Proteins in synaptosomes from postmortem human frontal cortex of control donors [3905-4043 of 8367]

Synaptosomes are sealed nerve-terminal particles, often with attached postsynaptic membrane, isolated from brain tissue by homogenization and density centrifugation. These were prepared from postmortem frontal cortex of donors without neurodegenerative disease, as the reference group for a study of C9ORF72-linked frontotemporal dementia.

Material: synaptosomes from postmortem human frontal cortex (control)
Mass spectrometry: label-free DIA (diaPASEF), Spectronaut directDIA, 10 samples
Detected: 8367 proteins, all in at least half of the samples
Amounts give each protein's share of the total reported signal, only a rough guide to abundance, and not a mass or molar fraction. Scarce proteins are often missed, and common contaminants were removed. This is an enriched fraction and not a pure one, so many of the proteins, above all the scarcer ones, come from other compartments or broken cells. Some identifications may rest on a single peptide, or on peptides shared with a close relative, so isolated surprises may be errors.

{"gene": "MOXD1", "accession": "Q6UVY6", "name": "DBH-like monooxygenase protein 1", "amount (ppm)": 17, "found_in": "10/10", "annotated_in": "endoplasmic reticulum"}
{"gene": "YJEFN3", "accession": "A6XGL0", "name": "YjeF N-terminal domain-containing protein 3", "amount (ppm)": 17, "found_in": "10/10", "annotated_in": ""}
{"gene": "TAB3", "accession": "Q8N5C8", "name": "TGF-beta-activated kinase 1 and MAP3K7-binding protein 3", "amount (ppm)": 17, "found_in": "10/10", "annotated_in": ""}
{"gene": "ASTN1", "accession": "O14525", "name": "Astrotactin-1", "amount (ppm)": 17, "found_in": "10/10", "annotated_in": "cell membrane and perikaryon"}
{"gene": "XPOT", "accession": "O43592", "name": "Exportin-T", "amount (ppm)": 17, "found_in": "10/10", "annotated_in": "nucleus and cytoplasm"}
{"gene": "PGM3", "accession": "O95394", "name": "Phosphoacetylglucosamine mutase", "amount (ppm)": 17, "found_in": "10/10", "annotated_in": ""}
{"gene": "YIPF5", "accession": "Q969M3", "name": "Protein YIPF5", "amount (ppm)": 17, "found_in": "10/10", "annotated_in": "endoplasmic reticulum and Golgi"}
{"gene": "MRPL35", "accession": "Q9NZE8", "name": "Large ribosomal subunit protein bL35m", "amount (ppm)": 17, "found_in": "10/10", "annotated_in": "mitochondrion"}
{"gene": "DHODH", "accession": "Q02127", "name": "Dihydroorotate dehydrogenase (quinone), mitochondrial", "amount (ppm)": 17, "found_in": "10/10", "annotated_in": "mitochondrion"}
{"gene": "ARIH1", "accession": "Q9Y4X5", "name": "E3 ubiquitin-protein ligase ARIH1", "amount (ppm)": 17, "found_in": "10/10", "annotated_in": "cytoplasm and nucleus"}
{"gene": "UBE4A", "accession": "Q14139", "name": "Ubiquitin conjugation factor E4 A", "amount (ppm)": 17, "found_in": "10/10", "annotated_in": "cytoplasm"}
{"gene": "EGLN1", "accession": "Q9GZT9", "name": "Egl nine homolog 1", "amount (ppm)": 17, "found_in": "10/10", "annotated_in": "cytoplasm and nucleus"}
{"gene": "CYLD", "accession": "Q9NQC7", "name": "Ubiquitin carboxyl-terminal hydrolase CYLD", "amount (ppm)": 17, "found_in": "10/10", "annotated_in": "cytoplasm and perinuclear region"}
{"gene": "NFATC2", "accession": "Q13469", "name": "Nuclear factor of activated T-cells, cytoplasmic 2", "amount (ppm)": 17, "found_in": "10/10", "annotated_in": "cytoplasm and nucleus"}
{"gene": "NAA30", "accession": "Q147X3", "name": "N-alpha-acetyltransferase 30", "amount (ppm)": 17, "found_in": "10/10", "annotated_in": "cytoplasm and nucleus"}
{"gene": "ADORA1", "accession": "P30542", "name": "Adenosine receptor A1", "amount (ppm)": 17, "found_in": "10/10", "annotated_in": "cell membrane"}
{"gene": "PIK3C3", "accession": "Q8NEB9", "name": "Phosphatidylinositol 3-kinase catalytic subunit type 3", "amount (ppm)": 17, "found_in": "10/10", "annotated_in": "midbody and late endosome"}
{"gene": "NAA16", "accession": "Q6N069", "name": "N-alpha-acetyltransferase 16, NatA auxiliary subunit", "amount (ppm)": 17, "found_in": "10/10", "annotated_in": ""}
{"gene": "MIOS", "accession": "Q9NXC5", "name": "GATOR2 complex protein MIOS", "amount (ppm)": 17, "found_in": "10/10", "annotated_in": "lysosome"}
{"gene": "ZBTB16", "accession": "Q05516", "name": "Zinc finger and BTB domain-containing protein 16", "amount (ppm)": 17, "found_in": "10/10", "annotated_in": "nucleus and nuclear body"}
{"gene": "HSPBP1", "accession": "Q9NZL4", "name": "Hsp70-binding protein 1", "amount (ppm)": 17, "found_in": "10/10", "annotated_in": ""}
{"gene": "EIF2B1", "accession": "Q14232", "name": "Translation initiation factor eIF2B subunit alpha", "amount (ppm)": 17, "found_in": "10/10", "annotated_in": "cytoplasm and cytosol"}
{"gene": "C2orf69", "accession": "Q8N8R5", "name": "Mitochondrial protein C2orf69", "amount (ppm)": 17, "found_in": "10/10", "annotated_in": "mitochondrion"}
{"gene": "EXTL2", "accession": "Q9UBQ6", "name": "Exostosin-like 2", "amount (ppm)": 17, "found_in": "10/10", "annotated_in": "endoplasmic reticulum and secreted"}
{"gene": "CD14", "accession": "P08571", "name": "Monocyte differentiation antigen CD14", "amount (ppm)": 17, "found_in": "10/10", "annotated_in": "cell membrane and secreted"}
{"gene": "MYO1C", "accession": "O00159", "name": "Unconventional myosin-Ic", "amount (ppm)": 17, "found_in": "10/10", "annotated_in": "cytoplasm and nucleus"}
{"gene": "DYRK1A", "accession": "Q13627", "name": "Dual specificity tyrosine-phosphorylation-regulated kinase 1A", "amount (ppm)": 17, "found_in": "10/10", "annotated_in": "nucleus"}
{"gene": "RNF123", "accession": "Q5XPI4", "name": "E3 ubiquitin-protein ligase RNF123", "amount (ppm)": 17, "found_in": "10/10", "annotated_in": "cytoplasm"}
{"gene": "STK25", "accession": "O00506", "name": "Serine/threonine-protein kinase 25", "amount (ppm)": 17, "found_in": "10/10", "annotated_in": "cytoplasm and Golgi"}
{"gene": "MRPL4", "accession": "Q9BYD3", "name": "Large ribosomal subunit protein uL4m", "amount (ppm)": 17, "found_in": "10/10", "annotated_in": "mitochondrion"}
{"gene": "HDGFL2", "accession": "Q7Z4V5", "name": "Hepatoma-derived growth factor-related protein 2", "amount (ppm)": 17, "found_in": "10/10", "annotated_in": "nucleus and cytoplasm"}
{"gene": "PTDSS1", "accession": "P48651", "name": "Phosphatidylserine synthase 1", "amount (ppm)": 17, "found_in": "10/10", "annotated_in": "endoplasmic reticulum"}
{"gene": "TAGLN2", "accession": "P37802", "name": "Transgelin-2", "amount (ppm)": 17, "found_in": "10/10", "annotated_in": ""}
{"gene": "IGKV1-5", "accession": "P01602", "name": "Immunoglobulin kappa variable 1-5", "amount (ppm)": 17, "found_in": "5/10", "annotated_in": "secreted and cell membrane"}
{"gene": "SERPINA3", "accession": "P01011", "name": "Alpha-1-antichymotrypsin", "amount (ppm)": 17, "found_in": "10/10", "annotated_in": "secreted"}
{"gene": "NTMT1", "accession": "Q9BV86", "name": "N-terminal Xaa-Pro-Lys N-methyltransferase 1", "amount (ppm)": 17, "found_in": "10/10", "annotated_in": "nucleus"}
{"gene": "PRTN3", "accession": "P24158", "name": "Myeloblastin", "amount (ppm)": 17, "found_in": "10/10", "annotated_in": "cytoplasmic granule and secreted"}
{"gene": "LCLAT1", "accession": "Q6UWP7", "name": "Lysocardiolipin acyltransferase 1", "amount (ppm)": 17, "found_in": "10/10", "annotated_in": "endoplasmic reticulum"}
{"gene": "COX17", "accession": "Q14061", "name": "Cytochrome c oxidase copper chaperone", "amount (ppm)": 17, "found_in": "10/10", "annotated_in": "mitochondrion and cytoplasm"}
{"gene": "B2M", "accession": "P61769", "name": "Beta-2-microglobulin", "amount (ppm)": 16, "found_in": "10/10", "annotated_in": "secreted and cell surface"}
{"gene": "ARAF", "accession": "P10398", "name": "Serine/threonine-protein kinase A-Raf", "amount (ppm)": 16, "found_in": "10/10", "annotated_in": ""}
{"gene": "TUSC3", "accession": "Q13454", "name": "Dolichyl-diphosphooligosaccharide--protein glycosyltransferase subunit TUSC3", "amount (ppm)": 16, "found_in": "10/10", "annotated_in": "endoplasmic reticulum"}
{"gene": "TMPPE", "accession": "Q6ZT21", "name": "Transmembrane protein with metallophosphoesterase domain", "amount (ppm)": 16, "found_in": "10/10", "annotated_in": "membrane"}
{"gene": "HDAC6", "accession": "Q9UBN7", "name": "Protein deacetylase HDAC6", "amount (ppm)": 16, "found_in": "10/10", "annotated_in": "cytoplasm and cytoskeleton"}
{"gene": "CPNE2", "accession": "Q96FN4", "name": "Copine-2", "amount (ppm)": 16, "found_in": "10/10", "annotated_in": "cytoplasm and nucleus"}
{"gene": "NDEL1", "accession": "Q9GZM8", "name": "Nuclear distribution protein nudE-like 1", "amount (ppm)": 16, "found_in": "10/10", "annotated_in": "cytoplasm and cytoskeleton"}
{"gene": "GIGYF2", "accession": "Q6Y7W6", "name": "GRB10-interacting GYF protein 2", "amount (ppm)": 16, "found_in": "10/10", "annotated_in": ""}
{"gene": "POLR2B", "accession": "P30876", "name": "DNA-directed RNA polymerase II subunit RPB2", "amount (ppm)": 16, "found_in": "10/10", "annotated_in": "nucleus"}
{"gene": "CEBPZOS", "accession": "A8MTT3", "name": "Protein CEBPZOS", "amount (ppm)": 16, "found_in": "10/10", "annotated_in": "mitochondrion"}
{"gene": "SF3B3", "accession": "Q15393", "name": "Splicing factor 3B subunit 3", "amount (ppm)": 16, "found_in": "10/10", "annotated_in": "nucleus"}
{"gene": "REEP6", "accession": "Q96HR9", "name": "Receptor expression-enhancing protein 6", "amount (ppm)": 16, "found_in": "10/10", "annotated_in": "endoplasmic reticulum and cytoplasmic vesicle"}
{"gene": "ZFR", "accession": "Q96KR1", "name": "Zinc finger RNA-binding protein", "amount (ppm)": 16, "found_in": "10/10", "annotated_in": "nucleus and cytoplasm"}
{"gene": "SERPINE2", "accession": "P07093", "name": "Glia-derived nexin", "amount (ppm)": 16, "found_in": "10/10", "annotated_in": "secreted and extracellular space"}
{"gene": "NT5DC1", "accession": "Q5TFE4", "name": "5'-nucleotidase domain-containing protein 1", "amount (ppm)": 16, "found_in": "10/10", "annotated_in": ""}
{"gene": "ARPC1B", "accession": "O15143", "name": "Actin-related protein 2/3 complex subunit 1B", "amount (ppm)": 16, "found_in": "10/10", "annotated_in": "cytoplasm and cytoskeleton"}
{"gene": "LSM14B", "accession": "Q9BX40", "name": "Protein LSM14 homolog B", "amount (ppm)": 16, "found_in": "10/10", "annotated_in": "cytoplasm and cytoplasmic ribonucleoprotein granule"}
{"gene": "CABLES2", "accession": "Q9BTV7", "name": "CDK5 and ABL1 enzyme substrate 2", "amount (ppm)": 16, "found_in": "10/10", "annotated_in": ""}
{"gene": "DOCK7", "accession": "Q96N67", "name": "Dedicator of cytokinesis protein 7", "amount (ppm)": 16, "found_in": "10/10", "annotated_in": "cell projection and axon"}
{"gene": "ADK", "accession": "P55263", "name": "Adenosine kinase", "amount (ppm)": 16, "found_in": "10/10", "annotated_in": "nucleus and cytoplasm"}
{"gene": "IFIT3", "accession": "O14879", "name": "Interferon-induced protein with tetratricopeptide repeats 3", "amount (ppm)": 16, "found_in": "10/10", "annotated_in": "cytoplasm and mitochondrion"}
{"gene": "DAG1", "accession": "Q14118", "name": "Dystroglycan 1", "amount (ppm)": 16, "found_in": "10/10", "annotated_in": "secreted and extracellular space"}
{"gene": "PLEKHA2", "accession": "Q9HB19", "name": "Pleckstrin homology domain-containing family A member 2", "amount (ppm)": 16, "found_in": "10/10", "annotated_in": "cytoplasm and cell membrane"}
{"gene": "CHN1", "accession": "P15882", "name": "N-chimaerin", "amount (ppm)": 16, "found_in": "10/10", "annotated_in": ""}
{"gene": "DCPS", "accession": "Q96C86", "name": "m7GpppX diphosphatase", "amount (ppm)": 16, "found_in": "10/10", "annotated_in": "cytoplasm and nucleus"}
{"gene": "ABCB6", "accession": "Q9NP58", "name": "ATP-binding cassette sub-family B member 6", "amount (ppm)": 16, "found_in": "10/10", "annotated_in": "cell membrane and mitochondrion"}
{"gene": "MPO", "accession": "P05164", "name": "Myeloperoxidase", "amount (ppm)": 16, "found_in": "10/10", "annotated_in": "lysosome"}
{"gene": "PET117", "accession": "Q6UWS5", "name": "Protein PET117 homolog, mitochondrial", "amount (ppm)": 16, "found_in": "10/10", "annotated_in": "mitochondrion"}
{"gene": "GOSR1", "accession": "O95249", "name": "Golgi SNAP receptor complex member 1", "amount (ppm)": 16, "found_in": "10/10", "annotated_in": "Golgi"}
{"gene": "HLA-C", "accession": "P10321", "name": "HLA class I histocompatibility antigen, C alpha chain", "amount (ppm)": 16, "found_in": "10/10", "annotated_in": "cell membrane and endoplasmic reticulum"}
{"gene": "LGALS9", "accession": "O00182", "name": "Galectin-9", "amount (ppm)": 16, "found_in": "10/10", "annotated_in": "cytoplasm and nucleus"}
{"gene": "PIK3R4", "accession": "Q99570", "name": "Phosphoinositide 3-kinase regulatory subunit 4", "amount (ppm)": 16, "found_in": "10/10", "annotated_in": "late endosome and cytoplasmic vesicle"}
{"gene": "NRIP2", "accession": "Q9BQI9", "name": "Nuclear receptor-interacting protein 2", "amount (ppm)": 16, "found_in": "10/10", "annotated_in": "nucleus"}
{"gene": "MCEE", "accession": "Q96PE7", "name": "Methylmalonyl-CoA epimerase, mitochondrial", "amount (ppm)": 16, "found_in": "10/10", "annotated_in": "mitochondrion"}
{"gene": "TLCD4", "accession": "Q96MV1", "name": "TLC domain-containing protein 4", "amount (ppm)": 16, "found_in": "10/10", "annotated_in": "membrane"}
{"gene": "TRNT1", "accession": "Q96Q11", "name": "CCA tRNA nucleotidyltransferase 1, mitochondrial", "amount (ppm)": 16, "found_in": "10/10", "annotated_in": "mitochondrion and cytoplasm"}
{"gene": "FAF1", "accession": "Q9UNN5", "name": "FAS-associated factor 1", "amount (ppm)": 16, "found_in": "10/10", "annotated_in": "nucleus"}
{"gene": "UBR4", "accession": "Q5T4S7", "name": "E3 ubiquitin-protein ligase UBR4", "amount (ppm)": 16, "found_in": "10/10", "annotated_in": "cytoplasm and cytoskeleton"}
{"gene": "CYB5A", "accession": "P00167", "name": "Cytochrome b5", "amount (ppm)": 16, "found_in": "10/10", "annotated_in": "endoplasmic reticulum and microsome membrane"}
{"gene": "NISCH", "accession": "Q9Y2I1", "name": "Nischarin", "amount (ppm)": 16, "found_in": "10/10", "annotated_in": "cell membrane and cytoplasm"}
{"gene": "PVR", "accession": "P15151", "name": "Poliovirus receptor", "amount (ppm)": 16, "found_in": "10/10", "annotated_in": "cell membrane and secreted"}
{"gene": "DSTYK", "accession": "Q6XUX3", "name": "Dual serine/threonine and tyrosine protein kinase", "amount (ppm)": 16, "found_in": "10/10", "annotated_in": "cytoplasm and cell membrane"}
{"gene": "MRPS24", "accession": "Q96EL2", "name": "Small ribosomal subunit protein uS3m", "amount (ppm)": 16, "found_in": "10/10", "annotated_in": "mitochondrion"}
{"gene": "IGFBP2", "accession": "P18065", "name": "Insulin-like growth factor-binding protein 2", "amount (ppm)": 16, "found_in": "10/10", "annotated_in": "secreted"}
{"gene": "SLC35A4", "accession": "L0R6Q1", "name": "SLC35A4 upstream open reading frame protein", "amount (ppm)": 16, "found_in": "10/10", "annotated_in": "mitochondrion"}
{"gene": "EMID1", "accession": "Q96A84", "name": "EMI domain-containing protein 1", "amount (ppm)": 16, "found_in": "10/10", "annotated_in": "secreted and extracellular space"}
{"gene": "AMIGO1", "accession": "Q86WK6", "name": "Amphoterin-induced protein 1", "amount (ppm)": 16, "found_in": "10/10", "annotated_in": "cell membrane and perikaryon"}
{"gene": "PRKAB1", "accession": "Q9Y478", "name": "5'-AMP-activated protein kinase subunit beta-1", "amount (ppm)": 16, "found_in": "10/10", "annotated_in": ""}
{"gene": "CBL", "accession": "P22681", "name": "E3 ubiquitin-protein ligase CBL", "amount (ppm)": 16, "found_in": "10/10", "annotated_in": "cytoplasm and cell membrane"}
{"gene": "STX6", "accession": "O43752", "name": "Syntaxin-6", "amount (ppm)": 16, "found_in": "10/10", "annotated_in": "Golgi and recycling endosome membrane"}
{"gene": "ACTN3", "accession": "Q08043", "name": "Alpha-actinin-3", "amount (ppm)": 16, "found_in": "9/10", "annotated_in": ""}
{"gene": "HCFC1", "accession": "P51610", "name": "Host cell factor 1", "amount (ppm)": 16, "found_in": "10/10", "annotated_in": "cytoplasm and nucleus"}
{"gene": "NUBP2", "accession": "Q9Y5Y2", "name": "Cytosolic Fe-S cluster assembly factor NUBP2", "amount (ppm)": 16, "found_in": "10/10", "annotated_in": "nucleus and cytoplasm"}
{"gene": "SV2C", "accession": "Q496J9", "name": "Synaptic vesicle glycoprotein 2C", "amount (ppm)": 16, "found_in": "10/10", "annotated_in": "cytoplasmic vesicle and secretory vesicle"}
{"gene": "TSC22D1", "accession": "Q15714", "name": "TSC22 domain family protein 1", "amount (ppm)": 16, "found_in": "10/10", "annotated_in": "cytoplasm and nucleus"}
{"gene": "FCSK", "accession": "Q8N0W3", "name": "L-fucose kinase", "amount (ppm)": 16, "found_in": "10/10", "annotated_in": ""}
{"gene": "UBXN2B", "accession": "Q14CS0", "name": "UBX domain-containing protein 2B", "amount (ppm)": 16, "found_in": "10/10", "annotated_in": "nucleus and cytoplasm"}
{"gene": "FNTA", "accession": "P49354", "name": "Protein farnesyltransferase/geranylgeranyltransferase type-1 subunit alpha", "amount (ppm)": 16, "found_in": "10/10", "annotated_in": ""}
{"gene": "TMCC1", "accession": "O94876", "name": "Transmembrane and coiled-coil domains protein 1", "amount (ppm)": 16, "found_in": "10/10", "annotated_in": "endoplasmic reticulum"}
{"gene": "COG6", "accession": "Q9Y2V7", "name": "Conserved oligomeric Golgi complex subunit 6", "amount (ppm)": 16, "found_in": "10/10", "annotated_in": "Golgi"}
{"gene": "HDDC3", "accession": "Q8N4P3", "name": "Guanosine-3',5'-bis(diphosphate) 3'-pyrophosphohydrolase MESH1", "amount (ppm)": 16, "found_in": "10/10", "annotated_in": ""}
{"gene": "HDAC2", "accession": "Q92769", "name": "Histone deacetylase 2", "amount (ppm)": 16, "found_in": "10/10", "annotated_in": "nucleus and cytoplasm"}
{"gene": "SPRYD7", "accession": "Q5W111", "name": "SPRY domain-containing protein 7", "amount (ppm)": 16, "found_in": "10/10", "annotated_in": ""}
{"gene": "DUSP23", "accession": "Q9BVJ7", "name": "Dual specificity protein phosphatase 23", "amount (ppm)": 16, "found_in": "10/10", "annotated_in": "cytoplasm and cytosol"}
{"gene": "MPP7", "accession": "Q5T2T1", "name": "MAGUK p55 subfamily member 7", "amount (ppm)": 16, "found_in": "10/10", "annotated_in": "membrane and lateral cell membrane"}
{"gene": "SLC25A40", "accession": "Q8TBP6", "name": "Mitochondrial glutathione transporter SLC25A40", "amount (ppm)": 16, "found_in": "10/10", "annotated_in": "mitochondrion"}
{"gene": "CCAR2", "accession": "Q8N163", "name": "Cell cycle and apoptosis regulator protein 2", "amount (ppm)": 16, "found_in": "10/10", "annotated_in": "nucleus and cytoplasm"}
{"gene": "TAFA5", "accession": "Q7Z5A7", "name": "Chemokine-like protein TAFA-5", "amount (ppm)": 16, "found_in": "10/10", "annotated_in": "secreted"}
{"gene": "CNIH2", "accession": "Q6PI25", "name": "Protein cornichon homolog 2", "amount (ppm)": 16, "found_in": "10/10", "annotated_in": "endoplasmic reticulum and postsynaptic cell membrane"}
{"gene": "USP8", "accession": "P40818", "name": "Ubiquitin carboxyl-terminal hydrolase 8", "amount (ppm)": 16, "found_in": "10/10", "annotated_in": "cytoplasm and nucleus"}
{"gene": "PLIN3", "accession": "O60664", "name": "Perilipin-3", "amount (ppm)": 16, "found_in": "10/10", "annotated_in": "lipid droplet and endosome membrane"}
{"gene": "SCAP", "accession": "Q12770", "name": "Sterol regulatory element-binding protein cleavage-activating protein", "amount (ppm)": 16, "found_in": "10/10", "annotated_in": "endoplasmic reticulum and Golgi"}
{"gene": "CPQ", "accession": "Q9Y646", "name": "Carboxypeptidase Q", "amount (ppm)": 16, "found_in": "10/10", "annotated_in": "endoplasmic reticulum and Golgi"}
{"gene": "GNA12", "accession": "Q03113", "name": "Guanine nucleotide-binding protein subunit alpha-12", "amount (ppm)": 16, "found_in": "10/10", "annotated_in": "cell membrane and lateral cell membrane"}
{"gene": "BABAM1", "accession": "Q9NWV8", "name": "BRISC and BRCA1-A complex member 1", "amount (ppm)": 16, "found_in": "10/10", "annotated_in": "cytoplasm and nucleus"}
{"gene": "TATDN1", "accession": "Q6P1N9", "name": "Deoxyribonuclease TATDN1", "amount (ppm)": 16, "found_in": "10/10", "annotated_in": "nucleus"}
{"gene": "CHP1", "accession": "Q99653", "name": "Calcineurin B homologous protein 1", "amount (ppm)": 16, "found_in": "10/10", "annotated_in": "nucleus and cytoplasm"}
{"gene": "TAX1BP1", "accession": "Q86VP1", "name": "Tax1-binding protein 1", "amount (ppm)": 16, "found_in": "10/10", "annotated_in": "cytoplasm and mitochondrion"}
{"gene": "MICAL1", "accession": "Q8TDZ2", "name": "[F-actin]-monooxygenase MICAL1", "amount (ppm)": 16, "found_in": "10/10", "annotated_in": "cytoplasm and cytoskeleton"}
{"gene": "DMAC2", "accession": "Q9NW81", "name": "Distal membrane-arm assembly complex protein 2", "amount (ppm)": 16, "found_in": "10/10", "annotated_in": "mitochondrion"}
{"gene": "SF3A3", "accession": "Q12874", "name": "Splicing factor 3A subunit 3", "amount (ppm)": 16, "found_in": "10/10", "annotated_in": "nucleus"}
{"gene": "MRPS17", "accession": "Q9Y2R5", "name": "Small ribosomal subunit protein uS17m", "amount (ppm)": 16, "found_in": "10/10", "annotated_in": "mitochondrion"}
{"gene": "GCC1", "accession": "Q96CN9", "name": "GRIP and coiled-coil domain-containing protein 1", "amount (ppm)": 16, "found_in": "9/10", "annotated_in": "cytoplasm and Golgi"}
{"gene": "UNK", "accession": "Q9C0B0", "name": "RING finger protein unkempt homolog", "amount (ppm)": 16, "found_in": "10/10", "annotated_in": "cytoplasm"}
{"gene": "IL6ST", "accession": "P40189", "name": "Interleukin-6 receptor subunit beta", "amount (ppm)": 16, "found_in": "10/10", "annotated_in": "cell membrane and secreted"}
{"gene": "RBM22", "accession": "Q9NW64", "name": "Pre-mRNA-splicing factor RBM22", "amount (ppm)": 16, "found_in": "10/10", "annotated_in": "nucleus and cytoplasm"}
{"gene": "HCN1", "accession": "O60741", "name": "Potassium/sodium hyperpolarization-activated cyclic nucleotide-gated channel 1", "amount (ppm)": 16, "found_in": "10/10", "annotated_in": "cell membrane"}
{"gene": "PYCR2", "accession": "Q96C36", "name": "Pyrroline-5-carboxylate reductase 2", "amount (ppm)": 16, "found_in": "10/10", "annotated_in": "cytoplasm and mitochondrion"}
{"gene": "TBR1", "accession": "Q16650", "name": "T-box brain protein 1", "amount (ppm)": 16, "found_in": "10/10", "annotated_in": "nucleus"}
{"gene": "CRYGC/CRYGB/CRYGA", "accession": "P07315", "name": "Gamma-crystallin C", "amount (ppm)": 16, "found_in": "10/10", "annotated_in": ""}
{"gene": "MCC", "accession": "P23508", "name": "Colorectal mutant cancer protein", "amount (ppm)": 16, "found_in": "10/10", "annotated_in": "cell membrane and cell projection"}
{"gene": "DAGLA", "accession": "Q9Y4D2", "name": "Diacylglycerol lipase-alpha", "amount (ppm)": 16, "found_in": "10/10", "annotated_in": "cell membrane and postsynaptic density membrane"}
{"gene": "TRAPPC12", "accession": "Q8WVT3", "name": "Trafficking protein particle complex subunit 12", "amount (ppm)": 16, "found_in": "10/10", "annotated_in": "endoplasmic reticulum and nucleus"}
{"gene": "PHKB", "accession": "Q93100", "name": "Phosphorylase b kinase regulatory subunit beta", "amount (ppm)": 16, "found_in": "10/10", "annotated_in": "cell membrane"}
{"gene": "FOLR2", "accession": "P14207", "name": "Folate receptor beta", "amount (ppm)": 16, "found_in": "10/10", "annotated_in": "cell membrane and secreted"}
{"gene": "FCRL2", "accession": "Q96LA5", "name": "Fc receptor-like protein 2", "amount (ppm)": 16, "found_in": "8/10", "annotated_in": "cell membrane"}
{"gene": "AMOTL2", "accession": "Q9Y2J4", "name": "Angiomotin-like protein 2", "amount (ppm)": 16, "found_in": "10/10", "annotated_in": "recycling endosome and cytoplasm"}
{"gene": "ARHGAP17", "accession": "Q68EM7", "name": "Rho GTPase-activating protein 17", "amount (ppm)": 16, "found_in": "10/10", "annotated_in": "membrane and cytoplasm"}
{"gene": "TTYH2", "accession": "Q9BSA4", "name": "Protein tweety homolog 2", "amount (ppm)": 16, "found_in": "10/10", "annotated_in": "cell membrane"}
{"gene": "ALS2", "accession": "Q96Q42", "name": "Alsin", "amount (ppm)": 16, "found_in": "10/10", "annotated_in": ""}